**Proteins in the tissue ring immediately around hippocampal amyloid plaques of APPPS1-21 mice given control IgG**

APPPS1-21 mice express mutant human amyloid precursor protein and presenilin-1, and they accumulate amyloid-beta plaques. Thioflavin-S-stained hippocampal sections were laser-microdissected to collect a first ring of tissue, called the penumbra, that directly surrounds each plaque. These animals were treated weekly with an irrelevant control IgG for four months.

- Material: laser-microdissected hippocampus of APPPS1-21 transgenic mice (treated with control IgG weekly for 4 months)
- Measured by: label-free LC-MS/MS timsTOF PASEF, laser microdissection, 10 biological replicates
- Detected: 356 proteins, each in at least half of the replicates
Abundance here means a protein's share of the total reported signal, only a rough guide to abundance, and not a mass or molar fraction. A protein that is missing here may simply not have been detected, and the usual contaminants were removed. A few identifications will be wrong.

Rank	Symbol	Accession	Amount (ppm)	Found in
1	Tubb4b	P68372	73000	10/10
2	Actb/Actg1	P60710	69000	10/10
3	Tuba1a/Tuba3a	P68369	62000	10/10
4	Plp1	P60202	57000	10/10
5	Mbp	P04370	43000	10/10
6	Atp1a3	Q6PIC6	41000	10/10
7	Camk2a	P11798	32000	10/10
8	Slc25a4	P48962	23000	10/10
9	Atp5f1a	Q03265	22000	10/10
10	Cnp	P16330	20000	10/10
11	Ywhaz	P63101	20000	10/10
12	Dpysl2	O08553	19000	10/10
13	Tuba4a	P68368	19000	10/10
14	Hist1h2bp/H2bc12/H2bc4/…	Q8CGP2	17000	10/10
15	Nsf	P46460	15000	10/10
16	H2ac20/Hist2h2aa1/Hist1h2ap/…	Q64523	14000	10/10
17	Sptan1	P16546	13000	10/10
18	Ina	P46660	13000	10/10
19	Eef1a1	P10126	13000	10/10
20	Dnm1	P39053	12000	10/10
21	Pkm	P52480	12000	10/10
22	Gfap	P03995	9500	10/10
23	Atp5f1b	P56480	8300	10/10
24	H4c1	P62806	8200	10/10
25	Gnao1	P18872	7900	10/10
26	Calm3/Calm2/Calm1	P0DP28	7200	10/10
27	Basp1	Q91XV3	7000	10/10
28	H3-3a/H3c2/H3c1/…	P84244	6400	9/10
29	Syn1	O88935	6300	10/10
30	Sptbn1	Q62261	6200	10/10
31	Cntn1	P12960	6100	10/10
32	Nefl	P08551	5100	10/10
33	Nefm	P08553	4900	10/10
34	Vdac2	Q60930	4900	10/10
35	Prdx1	P35700	4800	10/10
36	Uba52/Rps27a/Ubb/…	P62984	4600	10/10
37	Cltc	Q68FD5	4600	10/10
38	Vdac3	Q60931	4500	10/10
39	Atp1b1	P14094	4400	10/10
40	Ldha	P06151	4400	10/10
41	Glul	P15105	4400	10/10
42	Gapdh	P16858	4400	10/10
43	Got2	P05202	4400	10/10
44	Cox4i1	P19783	4300	10/10
45	Tubb3	Q9ERD7	4100	10/10
46	Aldoa	P05064	4000	10/10
47	Atp6v1e1	P50518	4000	10/10
48	Ywhag	P61982	3900	10/10
49	Hspa8	P63017	3800	10/10
50	Tubb4a	Q9D6F9	3700	10/10
51	Apoe	P08226	3500	10/10
52	Syp	Q62277	3500	10/10
53	Uqcrc1	Q9CZ13	3400	10/10
54	Mtco2	P00405	3300	10/10
55	Ywhah	P68510	3300	10/10
56	Hspe1	Q64433	3300	10/10
57	Amph	Q7TQF7	3200	10/10
58	Atp5mf	P56135	3100	9/10
59	Cap1	P40124	3100	10/10
60	Slc1a2	P43006	2900	10/10
61	Got1	P05201	2800	10/10
62	Syt1	P46096	2700	10/10
63	Map1a	Q9QYR6	2700	10/10
64	Ap2b1	Q9DBG3	2700	10/10
65	Slc25a5	P51881	2600	10/10
66	Hk1	P17710	2600	10/10
67	Dlat	Q8BMF4	2600	10/10
68	Uqcrfs1	Q9CR68	2400	10/10
69	Mapk1	P63085	2400	10/10
70	Eno2	P17183	2300	10/10
71	Crmp1	P97427	2300	10/10
72	Gap43	P06837	2300	10/10
73	Ncdn	Q9Z0E0	2300	10/10
74	Mdh2	P08249	2200	10/10
75	Cfl1	P18760	2200	10/10
76	Hsp90ab1	P11499	2100	10/10
77	Cs	Q9CZU6	2100	10/10
78	Ppp3ca/Ppp3cb	P63328	2000	10/10
79	Prdx5	P99029	2000	10/10
80	Mag	P20917	2000	10/10
81	Gdi1	P50396	2000	10/10
82	Sv2a	Q9JIS5	2000	10/10
83	Anxa5	P48036	2000	10/10
84	Atp6v1a	P50516	2000	10/10
85	Stx1b	P61264	1900	10/10
86	Ncan	P55066	1900	10/10
87	Ncam1	P13595	1900	10/10
88	Aqp4	P55088	1900	10/10
89	Pygb	Q8CI94	1900	10/10
90	Idh3a	Q9D6R2	1700	10/10
91	Hspa12a	Q8K0U4	1700	10/10
92	Atp1a1	Q8VDN2	1600	10/10
93	Gnb1	P62874	1600	10/10
94	Syn2	Q64332	1600	10/10
95	Gpi	P06745	1600	10/10
96	Cpne6	Q9Z140	1500	10/10
97	Snap91	Q61548	1500	10/10
98	Map2	P20357	1500	10/10
99	Hnrnpa2b1	O88569	1500	10/10
100	Tcp1	P11983	1500	10/10
101	Sh3gl2	Q62420	1500	10/10
102	Prdx2	Q61171	1500	10/10
103	Crym	O54983	1400	10/10
104	Cap2	Q9CYT6	1400	10/10
105	Acat1	Q8QZT1	1400	10/10
106	Ppia	P17742	1400	10/10
107	Ldhb	P16125	1400	10/10
108	Vdac1	Q60932	1400	9/10
109	Eno1	P17182	1300	10/10
110	Actr1a	P61164	1300	10/10
111	Cotl1	Q9CQI6	1300	10/10
112	Atp6v1b2	P62814	1200	10/10
113	Vim	P20152	1200	10/10
114	Glud1	P26443	1100	10/10
115	Cadm2	Q8BLQ9	1100	10/10
116	Pura	P42669	1100	10/10
117	Eef2	P58252	1100	10/10
118	Dync1h1	Q9JHU4	1100	10/10
119	Rab1a/Rab1b	P62821	1100	10/10
120	Ndufa4	Q62425	1100	10/10
121	Clta	O08585	1000	10/10
122	Camk2b	P28652	1000	10/10
123	Prdx6	O08709	1000	10/10
124	Nme1	P15532	1000	10/10
125	Ndufa10	Q99LC3	990	10/10
126	Sod1	P08228	980	10/10
127	Uchl1	Q9R0P9	960	10/10
128	Eef1a2	P62631	950	8/10
129	H2ac21/H2ax	Q64522	930	10/10
130	Actr3	Q99JY9	930	10/10
131	Hspa5	P20029	920	7/10
132	Napg	Q9CWZ7	920	10/10
133	Septin8	Q8CHH9	910	10/10
134	Mdh1	P14152	910	9/10
135	Add1	Q9QYC0	900	10/10
136	Synj1	Q8CHC4	900	10/10
137	Clu	Q06890	880	10/10
138	Slc25a12	Q8BH59	880	10/10
139	Stxbp1	O08599	860	10/10
140	Map1b	P14873	860	10/10
141	Atp2b1/Atp2b4	G5E829	850	10/10
142	Atp6v1c1	Q9Z1G3	850	10/10
143	Tnr	Q8BYI9	850	10/10
144	Ndufv1	Q91YT0	840	10/10
145	Uba1	Q02053	840	10/10
146	Vcp	Q01853	830	10/10
147	Ctsd	P18242	820	10/10
148	Sucla2	Q9Z2I9	820	6/10
149	Slc8a2	Q8K596	820	10/10
150	Atp6v1h	Q8BVE3	790	10/10
151	Ndufb10	Q9DCS9	780	9/10
152	Sh3glb2	Q8R3V5	780	9/10
153	Usp5	P56399	780	10/10
154	Dlg2	Q91XM9	770	10/10
155	Ndufb3	Q9CQZ6	750	10/10
156	Gnai2/Gnai1/Gnai3	P08752	740	10/10
157	Hsp90b1	P08113	730	9/10
158	Aldoc	P05063	730	9/10
159	Gnb2	P62880	710	8/10
160	Atp6v1g2	Q9WTT4	700	10/10
161	Snca	O55042	700	10/10
162	Fh	P97807	690	9/10
163	Nfasc	Q810U3	690	10/10
164	Atp5f1c	Q91VR2	660	10/10
165	Atp2a2	O55143	640	10/10
166	Dbn1	Q9QXS6	640	9/10
167	Atp2b2	Q9R0K7	630	10/10
168	Ap2a1	P17426	630	10/10
169	Gstm1/Gstm7/Gstm2	P10649	630	10/10
170	Map2k1/Map2k2	P31938	620	10/10
171	Ppp2r1a	Q76MZ3	620	10/10
172	Slc1a3	P56564	610	10/10
173	Ndrg2	Q9QYG0	610	10/10
174	Myl6	Q60605	610	9/10
175	Abi1	Q8CBW3	590	10/10
176	Arpc1a	Q9R0Q6	580	10/10
177	Cox5a	P12787	570	8/10
178	Ndufs2	Q91WD5	560	7/10
179	Pgk1	P09411	550	10/10
180	Anxa6	P14824	550	10/10
181	Atp6v0d1	P51863	550	9/10
182	Coro1a	O89053	550	10/10
183	Ndufs1	Q91VD9	540	10/10
184	Hsph1	Q61699	540	10/10
185	Dnm1l	Q8K1M6	540	10/10
186	Rtn4	Q99P72	530	10/10
187	Atp5pd	Q9DCX2	520	10/10
188	Cacng8	Q8VHW2	520	10/10
189	Cadps	Q80TJ1	510	10/10
190	Prkcg	P63318	500	10/10
191	Synpr	Q8BGN8	490	8/10
192	Atp5pf	P97450	490	10/10
193	Pgam1	Q9DBJ1	490	9/10
194	Calr	P14211	490	8/10
195	Hspa4	Q61316	490	10/10
196	Camkv	Q3UHL1	480	10/10
197	Slc25a11	Q9CR62	480	10/10
198	Map6	Q7TSJ2	470	10/10
199	Hsp90aa1	P07901	470	9/10
200	Add2	Q9QYB8	460	10/10
201	Tubb2a	Q7TMM9	460	9/10
202	Lgi1	Q9JIA1	450	10/10
203	Epb41l1	Q9Z2H5	450	10/10
204	Cct5	P80316	440	10/10
205	Snap25	P60879	440	10/10
206	Vtn	P29788	410	6/10
207	Gnas	P63094	410	10/10
208	Rph3a	P47708	410	10/10
209	Atp1a2	Q6PIE5	400	9/10
210	Sirt2	Q8VDQ8	400	9/10
211	Arpc2	Q9CVB6	390	10/10
212	Plec	Q9QXS1	380	10/10
213	Atp5po	Q9DB20	370	9/10
214	Vamp2	P63044	370	10/10
215	Bsn	O88737	370	10/10
216	Arfgap1	Q9EPJ9	360	10/10
217	Rplp0	P14869	360	10/10
218	Gda	Q9R111	350	10/10
219	Wdr1	O88342	350	9/10
220	Ap2a2	P17427	350	10/10
221	Nrxn1	Q9CS84	340	9/10
222	Cyc1	Q9D0M3	340	9/10
223	Ap2s1	P62743	340	7/10
224	Fabp3	P11404	340	8/10
225	Psat1	Q99K85	340	10/10
226	H1-2/H1-3	P15864	320	5/10
227	Mapt	P10637	310	9/10
228	Bcan	Q61361	310	9/10
229	Pdha1	P35486	310	9/10
230	Pfkp	Q9WUA3	310	9/10
231	Ank2	Q8C8R3	290	10/10
232	Rtn1	Q8K0T0	290	9/10
233	Tkt	P40142	290	9/10
234	Atp6v0a1	Q9Z1G4	290	10/10
235	Dlg4	Q62108	280	9/10
236	Slc12a5	Q91V14	270	9/10
237	Rpl31	P62900	270	7/10
238	Pfkl	P12382	270	10/10
239	Etfb	Q9DCW4	260	9/10
240	Dld	O08749	260	10/10
241	Capzb	P47757	260	7/10
242	Hapln1	Q9QUP5	260	9/10
243	Ywhae	P62259	260	8/10
244	Tubb5	P99024	260	8/10
245	Ap2m1	P84091	260	9/10
246	Aldh5a1	Q8BWF0	260	9/10
247	Ddah1	Q9CWS0	260	6/10
248	Cox6c	Q9CPQ1	260	8/10
249	Cdh2	P15116	250	8/10
250	Cct7	P80313	230	9/10
251	Pabpc1	P29341	230	8/10
252	Rtn3	Q9ES97	230	9/10
253	Ndufa6	Q9CQZ5	230	10/10
254	Oxct1	Q9D0K2	230	10/10
255	Gpd2	Q64521	220	10/10
256	Pfkm	P47857	220	10/10
257	Fasn	P19096	210	9/10
258	Aak1	Q3UHJ0	210	10/10
259	Ckb	Q04447	210	9/10
260	Wasf1	Q8R5H6	200	9/10
261	Faah	O08914	200	9/10
262	Lcp1	Q61233	200	10/10
263	Cyfip2/Cyfip1	Q5SQX6	190	7/10
264	Gdi2	Q61598	190	6/10
265	Iqsec1	Q8R0S2	180	7/10
266	Phb1	P67778	180	6/10
267	Rpl7a	P12970	180	8/10
268	Septin3	Q9Z1S5	170	8/10
269	Tufm	Q8BFR5	170	10/10
270	Adam22	Q9R1V6	170	10/10
271	Cct8	P42932	160	7/10
272	Cops8	Q8VBV7	160	9/10
273	Ndufv2	Q9D6J6	160	10/10
274	Gnaq	P21279	160	9/10
275	Cct3	P80318	160	8/10
276	Gls	D3Z7P3	150	7/10
277	Ctnna2	Q61301	150	8/10
278	Dmxl2	Q8BPN8	150	8/10
279	Pacsin1	Q61644	150	9/10
280	Qdpr	Q8BVI4	150	8/10
281	Stmn2/Stmn1	P55821	150	6/10
282	Ckmt1	P30275	140	10/10
283	Baiap2	Q8BKX1	140	6/10
284	Iars2	Q8BIJ6	140	7/10
285	Tmod2	Q9JKK7	130	7/10
286	Purb	O35295	130	8/10
287	Ndufs7	Q9DC70	130	7/10
288	Ncl	P09405	130	10/10
289	Ube2n	P61089	130	8/10
290	Hspd1	P63038	120	9/10
291	Cct2	P80314	120	6/10
292	Atp5pb	Q9CQQ7	120	6/10
293	Eif4h	Q9WUK2	120	8/10
294	Bin1	O08539	110	7/10
295	Ywhab	Q9CQV8	110	7/10
296	Aco2	Q99KI0	100	6/10
297	Actg2/Acta1/Actc1/…	P63268	100	8/10
298	Pc	Q05920	100	6/10
299	Sncb	Q91ZZ3	99	5/10
300	Adam23	Q9R1V7	99	8/10
301	Armc10	Q9D0L7	98	8/10
302	Gprin1	Q3UNH4	97	7/10
303	Pebp1	P70296	95	5/10
304	Klc2/Klc4	O88448	94	7/10
305	Capza2	P47754	93	5/10
306	Echs1	Q8BH95	89	8/10
307	Kbtbd11	Q8BNW9	88	6/10
308	Ywhaq	P68254	86	9/10
309	Septin6	Q9R1T4	79	8/10
310	Dnm2	P39054	75	6/10
311	Prkcb	P68404	75	6/10
312	Rad23b	P54728	74	7/10
313	Mapre3	Q6PER3	74	6/10
314	Tpi1	P17751	72	7/10
315	Pclo	Q9QYX7	68	5/10
316	Cyb5r3	Q9DCN2	67	6/10
317	Fscn1	Q61553	65	5/10
318	Cct6a	P80317	56	6/10
319	Bdh1	Q80XN0	56	7/10
320	Acly	Q91V92	55	6/10
321	Ndufs4	Q9CXZ1	54	5/10
322	Cttn	Q60598	53	6/10
323	Septin5	Q9Z2Q6	51	6/10
324	Ddx5	Q61656	49	6/10
325	Epb41l3	Q9WV92	48	6/10
326	Hnrnpk	P61979	47	6/10
327	Psd3	Q2PFD7	47	7/10
328	Abat	P61922	46	6/10
329	Hnrnpa1	P49312	45	5/10
330	Psma2	P49722	44	5/10
331	Park7	Q99LX0	43	6/10
332	Pip5k1c	O70161	43	7/10
333	Prrt2	E9PUL5	40	7/10
334	Ogdh	Q60597	38	5/10
335	Atp5mg	Q9CPQ8	36	5/10
336	Dpp6	Q9Z218	35	5/10
337	Dsp	E9Q557	35	9/10
338	Mpp2	Q9WV34	34	7/10
339	Atp6v1f	Q9D1K2	33	6/10
340	Ndufc2	Q9CQ54	32	6/10
341	Wdr7	Q920I9	31	5/10
342	Cadm1	Q8R5M8	29	5/10
343	Lrrc7	Q80TE7	27	6/10
344	Hepacam	Q640R3	26	6/10
345	Pdhb	Q9D051	25	5/10
346	Vat1	Q62465	25	5/10
347	Ca2	P00920	24	6/10
348	Slc4a4	O88343	24	6/10
349	Plcb1	Q9Z1B3	23	5/10
350	Matr3	Q8K310	21	5/10
351	Suclg1	Q9WUM5	21	5/10
352	Anxa2	P07356	20	6/10
353	Slc12a2	P55012	19	6/10
354	Letm1	Q9Z2I0	15	5/10
355	Ube2l3	P68037	14	6/10
356	Wasl	Q91YD9	3.5	5/10

The most abundant proteins are typical of brain neuropil: tubulins, actin, the neuronal Na+/K+-ATPase alpha-3 subunit and CaMKII alpha. Myelin proteolipid protein, myelin basic protein and CNPase rank high, showing that myelinated fibres make up much of the tissue next to plaques. Neurofilament light and medium chains also appear among the abundant proteins.